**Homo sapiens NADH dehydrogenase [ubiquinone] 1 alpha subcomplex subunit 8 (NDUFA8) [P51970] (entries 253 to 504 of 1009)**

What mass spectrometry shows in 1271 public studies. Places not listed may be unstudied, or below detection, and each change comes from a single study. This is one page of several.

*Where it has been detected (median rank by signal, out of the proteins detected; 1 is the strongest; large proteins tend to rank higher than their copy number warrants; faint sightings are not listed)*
- ACH-3P cells | rank 910 of 2600 (1 study)
- SK-N-SH cells | rank 1000 of 3300 (1 study)
- organotypic epidermis | rank 1500 of 6700 (1 study)
- CD8+ T cells | rank 920 of 2600 (1 study)
- MDA-MB-436 cells | rank 730 of 1600 (1 study)
- bronchial epithelial cells | rank 1200 of 4600 (2 studies, 1100 to 1300)
- NB1 cells | rank 1600 of 8300 (2 studies, 760 to 2500)
- LM3 cells | rank 1300 of 5300 (1 study)
- HCT116 cells | rank 1300 of 5300 (33 studies, middle half 1000 to 2000)
- NCI-H23 cells | rank 1400 of 6100 (2 studies, 850 to 2000)
- SIG-M5 cells | rank 1400 of 5800 (1 study)
- cytotrophoblast progenitor cells | rank 980 of 2900 (1 study)
- NB4 cells | rank 1300 of 4900 (2 studies, 1100 to 1400)
- peripheral blood leukemia cells | rank 1400 of 5600 (3 studies, 1200 to 1700)
- meninges | rank 960 of 2800 (2 studies, 530 to 1400)
- CCRF-CEM cells | rank 1100 of 3600 (1 study)
- hepatocyte spheroids | rank 1000 of 3200 (3 studies, 800 to 1300)
- HT-29 cells | rank 1500 of 6800 (5 studies, 200 to 3600)
- SK-N-BE(2) cells (Homo sapiens with Human alphaherpesvirus 3) | rank 1400 of 5600 (1 study)
- pelvis | rank 1400 of 5400 (1 study)
- T24 cells | rank 1400 of 5700 (3 studies, 1300 to 2300)
- nasal mucosa | rank 1200 of 4000 (1 study)
- transplanted colon organoids | rank 1300 of 4700 (1 study)
- THP-1 cells (Homo sapiens with Mycobacterium marinum) | rank 1000 of 3100 (1 study)
- pancreatic islets | rank 1400 of 5200 (2 studies, 1300 to 1400)
- colon goblet cells | rank 1500 of 6800 (1 study)
- skin-derived mast cells | rank 1200 of 4100 (1 study)
- subcutaneous adipose tissue | rank 1200 of 3900 (3 studies, 590 to 1500)
- hepatic stellate cells | rank 1500 of 6400 (1 study)
- A2780 cells | rank 1500 of 6100 (4 studies, 570 to 2000)
- bronchial epithelial cells (Homo sapiens with Severe acute respiratory syndrome coronavirus 2) | rank 1400 of 5400 (1 study)
- entorhinal cortex | rank 1300 of 4800 (1 study)
- prefrontal cortex | rank 1300 of 5000 (2 studies, 530 to 2100)
- NT2 cells | rank 1500 of 6100 (2 studies, 970 to 2000)
- PeTa cells | rank 1200 of 3700 (1 study)
- SH-SY5Y cells | rank 1600 of 7100 (15 studies, middle half 900 to 2100)
- MDA-MB-415 cells | rank 1200 of 4000 (1 study)
- HSMM-C3 cells | rank 1200 of 4100 (1 study)
- stratum corneum | rank 1100 of 3500 (1 study)
- foreskin fibroblasts | rank 1000 of 3000 (3 studies, 1000 to 4000)
- ovarian tumor | rank 1600 of 7300 (3 studies, 1500 to 2200)
- intestine | rank 900 of 2200 (1 study)
- memory T cells | rank 1400 of 5500 (1 study)
- monocytes (Homo sapiens with Zika virus) | rank 1000 of 2800 (1 study)
- induced hepatocytes | rank 1500 of 5900 (1 study)
- induced pluripotent stem cells | rank 1600 of 7000 (18 studies, middle half 1300 to 2100)
- trophectoderm-like cells | rank 1800 of 8600 (1 study)
- iris | rank 1000 of 2800 (1 study)
- cerebral organoids | rank 1500 of 5700 (8 studies, middle half 1200 to 2600)
- kidney tubulointerstitium | rank 1600 of 6800 (1 study)
- MCF10A cells | rank 1100 of 3400 (9 studies, middle half 960 to 1300)
- Expi293F cells | rank 1100 of 3400 (1 study)
- HCT-15 cells | rank 1500 of 5900 (2 studies, 410 to 2600)
- naive T cells | rank 1400 of 5400 (1 study)
- SK-MEL-2 cells | rank 1600 of 6600 (1 study)
- AC16 cells | rank 1600 of 6500 (2 studies, 1500 to 1700)
- prostate tumor xenograft | rank 770 of 1500 (1 study)
- iPSC-derived macrophages | rank 1300 of 4500 (4 studies, 620 to 2000)
- A431 cells | rank 1600 of 6200 (4 studies, 800 to 2300)
- SK-N-SH cells (Homo sapiens with Japanese encephalitis virus) | rank 1100 of 3200 (1 study)
- intracellular in epithelial cells (Pseudomonas aeruginosa with Homo sapiens) | rank 1300 of 4200 (1 study)
- kidney organoids | rank 1200 of 3800 (2 studies, 1100 to 1400)
- BT-549 cells | rank 1700 of 7000 (3 studies, 1500 to 4000)
- WM239A cells | rank 1700 of 7200 (1 study)
- craniopharyngioma | rank 1200 of 3600 (1 study)
- N/TERT-1 keratinocytes | rank 1700 of 6900 (1 study)
- dermal lymphatic endothelial cells | rank 1400 of 4600 (1 study)
- K562 cells | rank 1600 of 6100 (21 studies, middle half 1000 to 2100)
- P12-ICHIKAWA cells | rank 1200 of 3300 (1 study)
- LS174T cells | rank 1400 of 4700 (2 studies, 1100 to 1600)
- MM6 cells | rank 1500 of 5900 (1 study)
- A375R cells | rank 1500 of 5600 (1 study)
- LP-1 cells | rank 1800 of 8100 (1 study)
- PC-3 cells | rank 1600 of 6600 (8 studies, middle half 1400 to 2200)
- HepAD38 cells | rank 1300 of 4400 (1 study)
- granulosa cells | rank 1300 of 4000 (4 studies, 1200 to 1800)
- MCF-7 cells | rank 1400 of 4500 (28 studies, middle half 940 to 1900)
- NLF cells | rank 1200 of 3600 (1 study)
- bronchial epithelial cells (Homo sapiens with Severe acute respiratory syndrome-related coronavirus) | rank 1500 of 5400 (1 study)
- lentoid bodies | rank 1900 of 8700 (1 study)
- brain microvascular endothelial cells | rank 1400 of 4900 (5 studies, 1200 to 1500)
- gingival fibroblasts (Homo sapiens with Human alphaherpesvirus 1) | rank 1500 of 5200 (1 study)
- NCI-H2030 cells | rank 1500 of 5600 (2 studies, 1200 to 1900)
- colorectal tumor | rank 1200 of 3600 (4 studies, 1100 to 1500)
- jejunal enteroids | rank 1700 of 6700 (1 study)
- trophectoderm stem cells | rank 1100 of 3000 (1 study)
- CD4+ CAR-T cells | rank 1500 of 5100 (1 study)
- epidermal keratinocytes | rank 1100 of 2900 (3 studies, 710 to 1500)
- SET-2 cells | rank 1600 of 5900 (1 study)
- MNT-1 cells | rank 1600 of 5800 (2 studies, 1000 to 2100)
- SK-N-SH cells (Homo sapiens with West Nile virus) | rank 1200 of 3200 (1 study)
- BxPC-3 cells | rank 1200 of 3300 (3 studies, 1100 to 1200)
- A549-ACE2 cells | rank 1600 of 5700 (3 studies, 900 to 3600)
- LNCaP AI cells | rank 1700 of 6700 (1 study)
- Ewing sarcoma cells | rank 1800 of 7300 (1 study)
- chronic lymphocytic leukemia cells | rank 1300 of 3800 (3 studies, 1300 to 1500)
- KARPAS-45 cells | rank 1200 of 3400 (1 study)
- bone marrow mesenchymal stromal cells | rank 1500 of 4800 (2 studies, 1100 to 1900)
- substantia nigra | rank 1500 of 4800 (3 studies, 520 to 1800)
- brainstem | rank 1300 of 4000 (1 study)
- HSB-2 cells | rank 1200 of 3300 (1 study)
- C3A cells | rank 1200 of 3400 (1 study)
- SKM-1 cells | rank 1600 of 6000 (1 study)
- mature monocyte-derived dendritic cells (Homo sapiens with human herpesvirus 1) | rank 1300 of 3800 (1 study)
- platelets | rank 1200 of 3300 (6 studies, 830 to 2000)
- CD3+ T cells | rank 1200 of 3100 (1 study)
- liver | rank 1500 of 4700 (20 studies, middle half 1200 to 1700)
- ALL-SIL cells | rank 1200 of 3300 (1 study)
- neural stem cells | rank 2000 of 8400 (2 studies)
- A375 cells | rank 1700 of 6000 (13 studies, middle half 1200 to 1800)
- dermal fibroblasts | rank 1600 of 5700 (9 studies, middle half 1500 to 2300)
- SW48 cells | rank 1300 of 3400 (1 study)
- mature monocyte-derived dendritic cells | rank 1300 of 3800 (1 study)
- iPSC-derived cardiac cells | rank 1800 of 6800 (1 study)
- HEL92.1.7 cells | rank 1700 of 5800 (1 study)
- SD-1 cells | rank 1700 of 5700 (1 study)
- monocyte-derived dendritic cells | rank 1000 of 2100 (1 study)
- lung adenocarcinoma cells | rank 1800 of 7100 (2 studies, 1700 to 2000)
- HFF-1 cells (Homo sapiens with Human betaherpesvirus 5) | rank 1600 of 5100 (1 study)
- SK-HEP-1 cells | rank 1300 of 3600 (1 study)
- internal thoracic artery endothelial cells | rank 1200 of 3000 (1 study)
- iPSC-derived cardiomyocyte differentiation culture | rank 1400 of 4400 (1 study)
- SCC-25 cells | rank 1300 of 3300 (1 study)
- DKFZ-BT66 cells | rank 1700 of 5700 (1 study)
- 293T cells | rank 1600 of 5400 (2 studies, 950 to 2300)
- colon submucosa/wall | rank 1200 of 3000 (1 study)
- skin fibroblasts | rank 1500 of 4400 (7 studies, 1300 to 3000)
- iPSC-derived podocytes | rank 1300 of 3400 (1 study)
- SUP-T1 cells | rank 1100 of 2700 (2 studies, 970 to 1300)
- HPAC cells | rank 1100 of 2400 (1 study)
- AsPC-1 cells | rank 1500 of 4600 (2 studies, 1300 to 1700)
- Hs 766T cells | rank 1200 of 2700 (1 study)
- DKFZ-BT40 cells | rank 1700 of 5600 (1 study)
- low-density neutrophils | rank 1300 of 3200 (1 study)
- Panc-1 cells | rank 1800 of 6200 (6 studies, 1200 to 3400)
- HFF-1 cells | rank 1500 of 4700 (4 studies, 1300 to 2300)
- A-498 cells | rank 1600 of 5300 (2 studies, 1600 to 1700)
- Huh7 cells (Homo sapiens with Dengue virus) | rank 960 of 1800 (1 study)
- PL45 cells | rank 1100 of 2500 (1 study)
- thymus | rank 1200 of 3100 (1 study)
- synovial fibroblasts | rank 1700 of 6000 (1 study)
- SK-OV-3 cells | rank 1500 of 4400 (4 studies, 300 to 2800)
- HEK293A cells | rank 1500 of 4400 (1 study)
- iPSC-derived endothelial cells | rank 1800 of 6700 (1 study)
- coronary artery smooth muscle cells | rank 1400 of 4000 (1 study)
- ML-2 cells | rank 1700 of 5800 (1 study)
- 2102Ep cells | rank 1300 of 3200 (1 study)
- endometrial stromal cells | rank 800 of 1300 (1 study)
- CHLA-266 cells | rank 1200 of 2700 (1 study)
- glioblastoma tumor | rank 1300 of 3100 (1 study)
- umbilical cord blood | rank 1100 of 2200 (1 study)
- monocyte-derived mature dendritic cells | rank 1400 of 3900 (1 study)
- pancreatic cancer cell lines | rank 1400 of 3500 (1 study)
- A431/CCKBR cells | rank 1400 of 3500 (1 study)
- THP-1 cells (Homo sapiens with Semliki Forest virus) | rank 1600 of 4900 (1 study)
- medulloblastoma | rank 2000 of 7700 (2 studies, 1500 to 2500)
- A549-ACE2 cells (Homo sapiens with Severe acute respiratory syndrome coronavirus 2) | rank 1700 of 5700 (3 studies, 740 to 3700)
- 451Lu cells | rank 1400 of 4000 (1 study)
- IMR-90 cells | rank 2000 of 7500 (1 study)
- olfactory bulb | rank 1300 of 3000 (2 studies, 560 to 2000)
- LGG275 astrocytoma cells | rank 1700 of 5300 (1 study)
- neutrophils | rank 1400 of 3800 (2 studies, 1400 to 1500)
- BLM cells | rank 2000 of 7700 (1 study)
- NCI-H1975 cells | rank 1700 of 5500 (2 studies, 1600 to 1800)
- brain organoids (Homo sapiens with Oropouche virus) | rank 1700 of 5200 (1 study)
- liver sinusoidal endothelial cells | rank 1900 of 6800 (1 study)
- MOLT-16 cells | rank 1400 of 3400 (1 study)
- adipose-derived stem cells | rank 1300 of 3100 (1 study)
- OPM-2 cells | rank 2100 of 8100 (1 study)
- SW1710 cells | rank 1200 of 2500 (1 study)
- induced regulatory T cells | rank 1400 of 3500 (1 study)
- PSN1 cells | rank 2200 of 8900 (1 study)
- HPDE cells | rank 1200 of 2500 (1 study)
- RCC4 cells | rank 1900 of 6300 (1 study)
- UPMD2 cells | rank 1300 of 3200 (1 study)
- BT-474 cells | rank 2100 of 8000 (2 studies, 750 to 3500)
- monocyte-derived mature dendritic cells (Homo sapiens with Human alphaherpesvirus 2) | rank 1500 of 3900 (1 study)
- air-liquid interface bronchial epithelial cultures (Homo sapiens with Rhinovirus C) | rank 1000 of 1900 (1 study)
- Calu-3 cells (Homo sapiens with Severe acute respiratory syndrome coronavirus 2) | rank 2100 of 7400 (3 studies, 2000 to 2400)
- diffuse intrinsic pontine glioma cells | rank 1200 of 2600 (1 study)
- Ishikawa cells | rank 1800 of 5400 (2 studies, 1400 to 2200)
- bone marrow plasma cells | rank 1700 of 4900 (2 studies, 560 to 2800)
- vertebra | rank 1800 of 5700 (1 study)
- liver spheroids | rank 1500 of 3700 (2 studies, 990 to 1900)
- brown adipocytes | rank 1300 of 3100 (1 study)
- iPSC-derived astrocytes | rank 2000 of 6800 (4 studies, 1700 to 2200)
- Mono-Mac-6 cells | rank 1900 of 6000 (1 study)
- MD55A3 cells | rank 2100 of 7700 (1 study)
- induced neurons | rank 1900 of 5900 (5 studies, 510 to 2700)
- AML blasts | rank 1800 of 5800 (2 studies, 1200 to 2500)
- HFE145 cells | rank 1200 of 2400 (1 study)
- stem cell-derived islets | rank 1700 of 4700 (1 study)
- K029A cells | rank 1900 of 6300 (1 study)
- MDA-MB-468 cells | rank 1800 of 5400 (4 studies, 1100 to 3300)
- cortical neurons | rank 1100 of 2200 (1 study)
- A1847 cells | rank 1600 of 4400 (1 study)
- CD8+ CAR-T cells | rank 2000 of 6400 (1 study)
- Huh7 cells (Homo sapiens with Zika virus) | rank 1000 of 1800 (1 study)
- HBLAK cells | rank 1200 of 2400 (1 study)
- HFF-1 cells (Homo sapiens with Monkeypox virus) | rank 1300 of 3000 (1 study)
- cultured cancer cells | rank 2200 of 8300 (1 study)
- exocrine pancreas parenchyma | rank 1900 of 5900 (1 study)
- astrocytes | rank 1700 of 4800 (2 studies, 1500 to 1900)
- epithelial cells | rank 1300 of 2900 (1 study)
- SUIT-2 cells | rank 1200 of 2300 (2 studies, 960 to 1400)
- LOUCY cells | rank 1500 of 3600 (1 study)
- ME-1 cells | rank 1900 of 5800 (1 study)
- visceral adipose tissue | rank 1200 of 2400 (2 studies)
- proximal tubular epithelial cells | rank 2000 of 6400 (1 study)
- RPTEC/TERT1 cells | rank 1400 of 3300 (2 studies, 1200 to 1700)
- differentiated neurons | rank 1400 of 3200 (1 study)
- BPH1 cells | rank 990 of 1600 (1 study)
- cortical organoids | rank 1800 of 4900 (4 studies, 910 to 3000)
- OE19 cells | rank 1400 of 3200 (1 study)
- U2OS cells | rank 1900 of 5900 (14 studies, middle half 1300 to 2700)
- SW1463 cells | rank 2300 of 8600 (1 study)
- aortic smooth muscle cells | rank 1800 of 5300 (1 study)
- 293T cells (Homo sapiens with Severe acute respiratory syndrome coronavirus 2) | rank 2200 of 7600 (1 study)
- intestinal epithelial cell monolayers | rank 1900 of 5500 (1 study)
- 92-1 cells | rank 1400 of 2900 (1 study)
- pluripotent stem cell-derived neurons | rank 1600 of 4100 (1 study)
- prostate | rank 1700 of 4700 (2 studies, 930 to 2600)
- skin tumor | rank 2100 of 6500 (1 study)
- JHOC-5 cells | rank 2100 of 6900 (2 studies, 1500 to 2800)
- UT-7 cells | rank 2000 of 5900 (1 study)
- LS180 cells | rank 2700 of 11000 (1 study)
- mature monocyte-derived dendritic cells (Homo sapiens with human herpesvirus 2) | rank 1600 of 3800 (1 study)
- hTERT RPE-1 cells | rank 2200 of 7100 (3 studies, 830 to 2700)
- 2-cell embryo | rank 2000 of 6100 (1 study)
- rectal cancer | rank 1600 of 4000 (1 study)
- SK-MEL-28 cells | rank 2200 of 7000 (2 studies, 1400 to 2900)
- urinary bladder | rank 1800 of 4600 (1 study)
- LNCaP-abl cells | rank 1100 of 1900 (1 study)
- WPMY-1 cells | rank 1400 of 3100 (1 study)
- ChiPS4 cells | rank 1600 of 3900 (1 study)
- NT2-D1 cells | rank 1800 of 4800 (1 study)
- JeKo-1 cells | rank 1900 of 5500 (1 study)
- PC-3 and PC-3M cells | rank 1300 of 2600 (1 study)
- AC16 cells (Homo sapiens with Severe acute respiratory syndrome coronavirus 2) | rank 1700 of 4400 (1 study)
- A549 cells (Homo sapiens with Influenza B virus) | rank 1900 of 5300 (1 study)
- A549 cells (Homo sapiens with Influenza A virus) | rank 2200 of 7100 (4 studies, 1500 to 2900)
- monocyte-derived mature dendritic cells (Homo sapiens with Human alphaherpesvirus 1) | rank 1600 of 3900 (1 study)
- SKOV3-IP1 cells | rank 2100 of 6300 (1 study)
- pancreatic duct-like organoids | rank 1900 of 5200 (2 studies)
- SK-MEL-147 cells | rank 2400 of 8000 (1 study)
- OECM-1 cells | rank 2200 of 6700 (1 study)
- T cells | rank 1600 of 3700 (5 studies, 980 to 2300)
- iPSC-derived neural cells | rank 2400 of 8300 (1 study)
- regulatory T cells | rank 1500 of 3100 (1 study)
- CD34+ hematopoietic stem/progenitor cells | rank 2200 of 7000 (1 study)
- N/TERT keratinocytes | rank 1800 of 4700 (1 study)
- iPSC-derived dopaminergic neurons | rank 2500 of 8800 (1 study)